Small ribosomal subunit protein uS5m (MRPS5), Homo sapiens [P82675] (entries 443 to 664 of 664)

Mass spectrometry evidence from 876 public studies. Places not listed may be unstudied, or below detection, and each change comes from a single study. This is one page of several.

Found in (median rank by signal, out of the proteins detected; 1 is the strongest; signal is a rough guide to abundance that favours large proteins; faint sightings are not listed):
synovial fibroblasts  rank 2900 of 6000 (1 study)
KGN cells  rank 2500 of 4600 (2 studies, 2300 to 2800)
kidney endothelial cells  rank 3500 of 8500 (1 study)
vertebra  rank 2900 of 5700 (1 study)
PeTa cells  rank 2300 of 3700 (1 study)
neural stem cells  rank 3500 of 8400 (2 studies, 3400 to 3700)
lentoid bodies  rank 3600 of 8700 (1 study)
cardiac endothelial cells  rank 3500 of 8400 (1 study)
SaOS-2 cells  rank 3200 of 7000 (1 study)
THP-1 macrophages  rank 2900 of 5600 (4 studies, 2300 to 3100)
endothelial cells  rank 2500 of 4300 (1 study)
Mast97 cells  rank 3600 of 8700 (1 study)
iPS cells  rank 3300 of 7100 (2 studies, 2800 to 3700)
22Rv1 cells  rank 2800 of 5200 (7 studies, 1500 to 3700)
2102Ep cells  rank 2200 of 3200 (1 study)
acute myeloid leukemia cells  rank 2500 of 4300 (1 study)
pancreas  rank 3100 of 6200 (3 studies, 1200 to 4200)
MFM223 and MDA-MB-231 cells  rank 3300 of 6900 (1 study)
kidney organoids  rank 2500 of 4200 (1 study)
LX-2 cells  rank 3300 of 7300 (2 studies, 3000 to 3700)
LM3 cells  rank 2800 of 5300 (1 study)
exocrine pancreas  rank 3000 of 5800 (2 studies, 2300 to 3700)
MIA PaCa-2 cells  rank 3100 of 6100 (7 studies, 1700 to 4000)
liver  rank 2900 of 5100 (9 studies, middle half 2400 to 3000)
intermediate monocytes  rank 2600 of 4100 (1 study)
pancreatic tumor  rank 3600 of 8200 (2 studies, 2900 to 4400)
C-28/I2 cells  rank 2500 of 3800 (1 study)
coronary artery endothelial cells  rank 2800 of 4800 (2 studies, 2400 to 3100)
SKOV3-IP1 cells  rank 3200 of 6300 (1 study)
organotypic epidermis  rank 3300 of 6700 (1 study)
colorectal adenoma  rank 2900 of 5200 (2 studies, 2500 to 3300)
intestinal epithelial cell monolayers  rank 3000 of 5500 (1 study)
monocytes  rank 2500 of 3900 (1 study)
pancreatic cancer cells  rank 3200 of 6300 (3 studies, 1100 to 4300)
cancer-associated fibroblasts  rank 3300 of 6700 (2 studies)
HCT-15 cells  rank 3100 of 5900 (2 studies, 2800 to 3400)
peripheral blood leukemia cells  rank 3000 of 5600 (3 studies, 2700 to 3300)
HUVEC-CS cells  rank 3100 of 5900 (1 study)
A549-ACE2 cells (Homo sapiens with Severe acute respiratory syndrome-related coronavirus)  rank 3100 of 5700 (1 study)
MAST109 cells  rank 3800 of 8700 (1 study)
SK-MEL-239 cells  rank 2800 of 4700 (1 study)
DLD-1 cells  rank 3300 of 6600 (5 studies, 2400 to 4500)
ovarian tumor  rank 3500 of 7300 (3 studies, 3000 to 4400)
adrenal gland  rank 3400 of 6900 (2 studies, 2100 to 4700)
colorectal tumor  rank 3700 of 8000 (2 studies, 3200 to 4100)
midbrain organoids  rank 3300 of 6300 (1 study)
NCI-H1975 cells  rank 3700 of 7900 (1 study)
monocyte-derived macrophages  rank 3100 of 5700 (4 studies, 1200 to 3900)
SiHa cells (Homo sapiens with Human papillomavirus type 16)  rank 2600 of 3900 (1 study)
brain microvascular endothelial cells  rank 2900 of 5100 (2 studies, 2700 to 3200)
skin organoid epidermis  rank 3500 of 7100 (1 study)
liver endothelial cells  rank 3800 of 8400 (1 study)
jejunal mucosa  rank 3300 of 6400 (1 study)
myotubes  rank 2900 of 4800 (1 study)
DKFZ-BT66 cells  rank 3200 of 5700 (1 study)
hepatocytes  rank 3000 of 5100 (3 studies, 2000 to 3000)
blood outgrowth endothelial cells  rank 3800 of 8300 (1 study)
iPSC-derived cardiomyocyte differentiation culture  rank 2800 of 4400 (1 study)
CD34+ bone marrow cells  rank 2700 of 4100 (1 study)
HFF-1 cells  rank 3600 of 7200 (2 studies, 3000 to 4200)
CD4+CCR6+ T cells  rank 3000 of 5000 (1 study)
LPS141 cells  rank 3400 of 6600 (1 study)
Flp-In 293 cells  rank 3700 of 7700 (1 study)
LP-1 cells  rank 3800 of 8100 (1 study)
DKFZ-BT40 cells  rank 3200 of 5600 (1 study)
white matter  rank 3500 of 6900 (1 study)
BJ-5ta cells  rank 3400 of 6400 (1 study)
cultured breast cell line  rank 3600 of 6900 (1 study)
SNU-387 cells  rank 3400 of 6300 (2 studies, 3300 to 3600)
skin  rank 3200 of 5300 (2 studies, 3100 to 3200)
intracellular in epithelial cells (Pseudomonas aeruginosa with Homo sapiens)  rank 2800 of 4200 (1 study)
Huh7 xenograft tumor (Homo sapiens with Mus musculus)  rank 2900 of 4400 (1 study)
LM2 cells  rank 3800 of 7400 (1 study)
medulloblastoma  rank 4100 of 8200 (1 study)
AML blasts  rank 3400 of 5800 (2 studies, 2900 to 4000)
oral squamous cell carcinoma  rank 3100 of 4600 (1 study)
medulloblastoma tumor  rank 4100 of 8300 (1 study)
skull  rank 3300 of 5100 (1 study)
cerebral organoids  rank 3900 of 7200 (4 studies, 2600 to 4700)
COR-L24 cells  rank 4300 of 8500 (1 study)
OVSAHO cells  rank 3300 of 5000 (1 study)
ES-2 cells  rank 3300 of 4800 (1 study)
IMR-90 cells  rank 4100 of 7500 (1 study)
memory T cells  rank 3500 of 5500 (1 study)
brain  rank 3500 of 5500 (2 studies, 3100 to 4000)
hESC-derived organoids  rank 4000 of 7200 (1 study)
germinal vesicle oocytes  rank 3700 of 6000 (1 study)
choroid plexus organoids  rank 3800 of 6300 (1 study)
IGROV1 cells  rank 3500 of 5200 (1 study)
tonsil  rank 3400 of 5000 (1 study)
OPM-2 cells  rank 4400 of 8100 (1 study)
iPSC-derived midbrain progenitor cells  rank 4000 of 6700 (1 study)
exocrine pancreas parenchyma  rank 3800 of 5900 (1 study)
umbilical vein endothelial cells  rank 3900 of 5900 (3 studies, 2100 to 3900)
naive T cells  rank 3800 of 5400 (1 study)
hippocampal graft (Homo sapiens with Mus musculus)  rank 5000 of 7600 (1 study)

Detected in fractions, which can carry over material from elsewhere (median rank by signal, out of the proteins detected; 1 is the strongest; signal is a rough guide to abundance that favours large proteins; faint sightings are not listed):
HEK293T cells, mitoribosomes  rank 26 of 580 (1 study)
K562 cells, mitochondria soluble fraction  rank 190 of 2200 (1 study)
HEK293 cells, polysome fractions 9-10  rank 330 of 2900 (1 study)
PC-3 cells, membranes  rank 450 of 4600 (1 study)
HCT116 cells, mitochondria  rank 220 of 1000 (1 study)
HEK293T cells, mitochondria  rank 370 of 2800 (3 studies, 270 to 460)
SH-SY5Y cells, mitochondria  rank 420 of 3000 (1 study)
HEK293 cells, polysome fractions 11-20  rank 420 of 2300 (1 study)
MOLM-13 cells, mitochondria  rank 440 of 2100 (1 study)
induced pluripotent stem cells, mitochondria-enriched membranes  rank 590 of 3300 (1 study)
ARH-77 cells, cell surface  rank 510 of 2500 (1 study)
L363 cells, cell surface  rank 570 of 3000 (1 study)
HEK293 cells, mitochondria  rank 580 of 2900 (7 studies, 240 to 1700)
K562 cells, mitochondria  rank 620 of 3100 (1 study)
U2OS cells, mitochondria-enriched membranes  rank 690 of 3900 (1 study)
U2OS cells, mitochondria  rank 510 of 2100 (1 study)
AMO-1 cells, cell surface  rank 610 of 2600 (1 study)
HEK293F cells, microsomes  rank 730 of 3500 (1 study)
HEK293F cells, sucrose cushion pellet  rank 600 of 2000 (1 study)
HCT116 cells, nucleus  rank 920 of 4700 (1 study)
BEL-1 cells, cell surface  rank 650 of 2300 (1 study)
foreskin fibroblasts, cytoplasm  rank 1000 of 5900 (1 study)
U2OS cells, mitochondrial membranes  rank 820 of 3600 (1 study)
HAP1 cells, mitochondria  rank 720 of 2700 (1 study)
Huh7 cells, cytoplasm  rank 1100 of 5700 (1 study)
SH-SY5Y cells, cell surface  rank 680 of 2300 (1 study)
fibroblasts, organelles  rank 1200 of 6700 (1 study)
RS4;11 cells, cell surface  rank 760 of 2600 (1 study)
HEK293 cells, nucleoplasm  rank 870 of 3400 (1 study)
H1299 cells, nuclear inclusions  rank 870 of 3300 (1 study)
RPMI 8226 cells, cell surface  rank 880 of 3400 (1 study)
fibroblasts, organelles (Homo sapiens with Murine respirovirus)  rank 1300 of 6700 (1 study)
glioblastoma cells, mitochondria-associated membranes  rank 1700 of 7500 (1 study)
engineered vascular tissue, ECM-enriched extract (guanidine)  rank 1800 of 7800 (1 study)
fibroblasts, nucleus  rank 1700 of 6600 (1 study)
fibroblasts, nucleus (Homo sapiens with Murine respirovirus)  rank 1800 of 6600 (1 study)
IMR-90 cells, insoluble fraction  rank 2000 of 7300 (1 study)

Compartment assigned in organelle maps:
mitochondrion  U2OS cells, Flp-In 293 cells, MRC-5 cells, fibroblasts, HFFF2 cells, liver, HEK293 cells, SGBS adipocytes, THP-1 cells, iNeurons, iPSC-CMs, CFBE41o- cells, A549 cells

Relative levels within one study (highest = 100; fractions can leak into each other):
HCC2157 cells 100, HCC1599 cells 73, MDA-MB-231 cells 63, MDA-MB-468 cells 61, down to HCC1937 cells 48
HL-60 cells 100, PLB-985 cells 63, ME-1 cells 56, ML-2 cells 55, down to UT-7 cells 22
SU.86.86 cells 100, KYSE-270 cells 99, TT cells 55, COR-L24 cells 28
HepG2 cells 100, HuH-1 cells 70, HuH-6 cells 66, SNU-182 cells 57, down to SNU-387 cells 35
SK-MEL-2 cells 100, MCF7 cells 97, BLM cells 96, SK-MEL-147 cells 86, down to NCI-H1975 cells 47
PANC-1 cells 100, HPAC cells 91, SW1990 cells 91, Panc 10.05 cells 64, down to MIA PaCa-2 cells 29
HepG2 cells 100, HuH-1 cells 71, Huh-6 cells 66, PH5CM-LTb1 cells 58, down to SNU-387 cells 35
fractions of neural stem cells: cytosol 100, whole 99, nucleus 43
fractions of HEK293T cells: whole 100, REEP5-positive ER membrane vesicles 70, microsomes 46
fractions of HEK293T cells: whole 100, SEC61b-positive ER membrane vesicles 41, microsomes 34
fractions of MDA-MB-231 cells: motile vesicles 100, blebbisomes 40, large extracellular vesicles 11, small extracellular vesicles 3

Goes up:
EBV infection (4 days) vs uninfected — primary B cells isolated from human peripheral blood and cultured — 1.8× (n=3)
EBV infection (7 days) vs uninfected — primary B cells isolated from human peripheral blood and cultured — 1.9× (n=3)
EBV infection (14 days) vs uninfected — primary B cells isolated from human peripheral blood and cultured — 1.8× (n=3)
EBV infection (28 days) vs uninfected — primary B cells isolated from human peripheral blood and cultured — 1.7× (n=3)
cortical organoids (BrainPhys medium) vs undifferentiated iPSCs — 10-week cortical organoids differentiated from human induced pluripotent stem cells vs human induced pluripotent stem cells (UCLiOO017-A-1 line) — 1.8× (n=3)
rosiglitazone vs solvent control — adipocytes differentiated in culture from stromal vascular fraction cells of human subcutaneous adipose tissue — 2.8× (n=7)
MFN2-FLAG re-expression vs MFN2 knockout — human HEK293 cells — 1.5× (n=5)
HCMV infection (72 h) vs mock, in wild-type cells — human HFF-1 foreskin fibroblasts — 1.5× (n=4)
HCMV infection (48 h) vs mock, in ZAP knockout cells — human HFF-1 foreskin fibroblasts — 1.7× (n=4)
narciclasine (24 h) vs DMSO — human HMC3 microglial cells — 1.5× (n=3)
50 µM mitragynine (24 h) vs DMSO vehicle — human HT-29 colorectal adenocarcinoma cells — 1.6× (n=5)
day 8 vs day 0 of neuronal differentiation — H9 human embryonic stem cells differentiating into induced neurons by NGN2 induction — 1.4× (n=2)
day 10 vs day 0 of neuronal differentiation — H9 human embryonic stem cells differentiating into induced neurons by NGN2 induction — 1.3× (n=2)
day 13 of differentiation vs day 0 iPSCs — human Ff-I01 iPSCs differentiated into hepatocyte-like cells in 2D culture — 1.4× (n=3)
day 17 of differentiation vs day 0 iPSCs — human Ff-I01 iPSCs differentiated into hepatocyte-like cells in 2D culture — 1.9× (n=2)
hepatocellular carcinoma tumor vs adjacent non-tumor tissue — liver tissue from patients with hepatocellular carcinoma — 2.8× (n=124)
hepatocellular carcinoma tumor vs adjacent non-tumorous liver — immune cell-depleted cell pellets (tumor, hepatocyte and stromal cells) from liver tissue of patients with hepatocellular carcinoma — 1.8× (n=29)
LNCaP prostate cancer cells vs benign RWPE-1 cells, both in MEM — human LNCaP prostate cancer cells vs human RWPE-1 benign prostate epithelial cells — 1.7× (n=3)
palbociclib (7 days) vs DMSO, serum-free medium for the last 24 h — human MDA-MB-231 breast cancer cells — 1.3× (n=3)
wild-type CXCR4 overexpression vs control — human MDA-MB-231 breast cancer cells — 2.3× (n=3)
hydroxychloroquine vs water control — human MIA PaCa-2 pancreatic cancer cells — quantified only in HCQ (n=3)
E14 (1 µM, 18 h) vs DMSO — human MM.1S multiple myeloma cells — 1.6× (n=4)
MVA infection (12 h) vs mock-infected (12 h) — PMA-differentiated human THP-1 macrophages — 1.4× (n=2)
MVA infection with cytosine arabinoside (12 h) vs mock-infected (12 h) — PMA-differentiated human THP-1 macrophages — 1.3× (n=2)

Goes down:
LPS (24 h) vs untreated — differentiated polarized monolayers of human ARPE-19 cells — 1.8× (n=3)
BT-549 triple-negative breast cancer cells vs non-tumorigenic MCF-10A cells — human BT-549 breast cancer cells vs human MCF-10A breast epithelial cells — 2.6× (n=9)
RS-35d (20 µM, 24 h) vs DMSO vehicle — human BxPC-3 pancreatic ductal adenocarcinoma cells — 2.7× (n=3)
SARS-CoV-2 infection (24 h) vs mock — human Calu-3 cells — 1.3× (n=3)
IMT1 (24 h) vs untreated — cultured human cancer cells — 2.4× (n=5)
IMT1 (48 h) vs untreated — cultured human cancer cells — 3.3× (n=5)
IMT1 (96 h) vs untreated — cultured human cancer cells — 4.4× (n=5)
day 43 vs day 0 of differentiation — human cerebral organoids derived from stem cells — 1.6× (n=4)
day 70 vs day 0 of differentiation — human cerebral organoids derived from stem cells — 2× (n=4)
day 120 vs day 0 of differentiation — human cerebral organoids derived from stem cells — 2× (n=4)
20 µM berberine vs DMSO control — human DLD-1 colon cancer cells — 2.2× (n=3, technical repeats)
40 µM berberine vs DMSO control — human DLD-1 colon cancer cells — 3.1× (n=3, technical repeats)
GC7 vs untreated — human DU145 prostate cancer cells — 4× (n=3)
embryoid body differentiation vs undifferentiated stem cells — embryoid bodies differentiated from human HS980 embryonic stem cells vs human HS980 embryonic stem cells — 1.3× (n=3)
20 µM berberine vs DMSO control — human HCT116 colon cancer cells — 2.3× (n=3, technical repeats)
MRPS27 knockout vs wild type — human HEK293 cells — quantified only in wild-type (n=4)
GTPBP8 knockout vs wild type — mitochondria isolated from human HEK293 cells — 2× (n=3)
MFN2 knockout vs wild type — human HEK293 cells — 1.6× (n=5)
COX6B1 knockout vs wild type — human HEK293 cells — 2.5× (n=3)
ATP5F1B knockout vs wild type — human HEK293 cells — 2.1× (n=3)
doxycycline-induced SPG7 E409Q vs uninduced (DMSO) — human HEK cells with inducible His-tagged SPG7 — 2.2× (n=5)
MLN4924 (2 µM, 24 h) vs DMSO — human HEK293T cells — 1.5× (n=3)
chronic heat stress 39 °C for 4 days vs 37 °C, Hsp90α knockout — human HEK293T cells — 2× (n=3)
chronic heat stress 39 °C for 4 days vs 37 °C, Hsp90β knockout — human HEK293T cells — 1.6× (n=3)
elesclomol with CuCl2 vs vehicle (DMSO) — human HT-1080 fibrosarcoma cells — 1.4× (n=3)
day 7 vs day 0 of differentiation — human imBMEP-A immortalized bone marrow erythroid progenitor cells — 1.6× (n=8)
hydrogen peroxide (2 h, lysed 24 h later) vs untreated — proliferative early-passage human IMR90 lung fibroblasts — 1.9× (n=3)
day 6 vs day 0 of neuronal differentiation — H9 human embryonic stem cells differentiating into induced neurons by NGN2 induction — 1.4× (n=2)
ATP6V1E1 knockdown vs non-targeting control — lysosomes isolated by Lyso-IP from human K562 CRISPRi cells (total lysosomal extract) — 1.4× (n=3)
aortic valve stenosis vs mitral valve regurgitation — left ventricular myocardial tissue of human adults — 1.6× (n=17)
GC7 vs untreated — human LNCaP prostate cancer cells — 2.6× (n=3)
TGF-β1 (10 days) vs untreated — human MCF10A cells — 1.5× (n=2)
TR-57 (150 nM, 48 h) vs DMSO vehicle — human MDA-MB-231 triple-negative breast cancer cells — 1.6× (n=11)
MDA-MB-231 triple-negative breast cancer cells vs non-tumorigenic MCF-10A cells — human MDA-MB-231 breast cancer cells vs human MCF-10A breast epithelial cells — 2.8× (n=9)
CPYPP (10 µM, 24 h) vs untreated — human MDA-MB-435 cells — 1.7× (n=2)
BCL2 inhibitor (72 h) vs DMSO — human high-grade serous ovarian cancer cells — 1.8× (n=3)
day 8 vs day 0 of neuronal induction, 2D culture — human ReNcell neural stem cells differentiated into neurons — 1.5× (n=2)
day 18 vs day 0 of neuronal induction, 2D culture — human ReNcell neural stem cells differentiated into neurons — 1.4× (n=2)
10 µM TBBPA vs DMSO (8 days) — in vitro differentiated human SGBS adipocytes — 1.7× (n=4)
reconditioning with whole blood vs decellularized — tissue-engineered human veins — 2.4× (n=15)

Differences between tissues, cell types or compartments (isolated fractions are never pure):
membrane/organelle fraction vs cytosol, resting cells — Homo sapiens CD4+ T cells — 6× higher (n=3)
cultured fibroblasts vs cultured keratinocytes — Homo sapiens — 3.3× lower (n=5)
nuclear vs cytoplasmic fraction, mock-infected — Homo sapiens foreskin fibroblasts — 2.3× lower (n=3)
HCT116 vs HCT15 cells, both with BSA vehicle — Homo sapiens — 1.6× higher (n=6)
nuclear fraction vs cytoplasmic fraction — Homo sapiens HEK293F cells — 1.8× higher (n=4)
microsomes vs cell lysate — human HEK293T cells expressing cleavable epitope-tagged REEP5 — 2.1× lower (n=3)
microsomes vs cell lysate — human HEK293T cells expressing cleavable epitope-tagged SEC61b — 2.4× lower (n=3)
HepG2 cells vs PH5CH hepatocytes — Homo sapiens — 2× higher (n=3)
MoVes vs small EVs — extracellular vesicles from human MDA-MB-231 breast cancer cells — 32× higher (n=3)
nucleus vs whole cell input — human neural stem cells — 2.3× lower (n=4)
nucleus vs cytosol — human neural stem cells — 2.3× lower (n=4)
PC3 vs 22RV1 cells, both vehicle controls in full medium — Homo sapiens — 2.3× higher (n=2)

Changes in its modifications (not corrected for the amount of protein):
S386 phosphorylation (P82675): 10% serum (10 min) vs untreated — human DLD-1 cells — 2.5× lower (n=4)